## Metabolic enzymes in c-Myc-transformed versus immortalized human TIG-3 fibroblasts, second MRM panel

TIG-3 human fibroblasts immortalized with hTERT and the SV40 T antigens were further transformed by overexpressing c-Myc, a transcription factor that broadly activates growth and metabolic genes. The transformed cells were compared with the immortalized line, and a second panel of metabolic enzymes was quantified by targeted MRM against heavy-labelled recombinant standards.

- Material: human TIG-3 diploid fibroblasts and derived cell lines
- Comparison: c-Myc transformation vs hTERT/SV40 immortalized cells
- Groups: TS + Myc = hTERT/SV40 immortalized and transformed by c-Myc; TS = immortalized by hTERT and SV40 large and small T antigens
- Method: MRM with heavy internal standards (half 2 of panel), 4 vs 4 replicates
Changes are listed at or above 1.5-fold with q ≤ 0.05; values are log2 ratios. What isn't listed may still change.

Of 30 proteins tested, 3 were higher and 2 lower in “TS + Myc” than in “TS”.

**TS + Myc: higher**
gene	accession	protein	log2 fold change	consistent replicates	q
OXSM	Q9NWU1	3-oxoacyl-[acyl-carrier-protein] synthase, mitochondrial	+2.1	4/4	0.01
TRMT11	Q7Z4G4	tRNA (guanine(10)-N(2))-methyltransferase TRMT11	+1.1	4/4	0.007
PYGL	P06737	Glycogen phosphorylase, liver form	+0.9	4/4	0.003

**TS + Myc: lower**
gene	accession	description	log2 fold change	consistent replicates	q
MUT	TB226855.[MT3]-LINEIEEMGGMAK[MT3].3b4_1.	methylmalonyl CoA mutase	-0.8	4/4	0.001
ATP6V1G1	O75348	V-type proton ATPase subunit G 1	-0.6	4/4	0.005

The mitochondrial beta-ketoacyl-ACP synthase OXSM, part of mitochondrial fatty acid synthesis, shows the largest increase. The tRNA methyltransferase TRMT11 and liver glycogen phosphorylase PYGL also rise. Methylmalonyl-CoA mutase (MUT) and a V-ATPase subunit fall.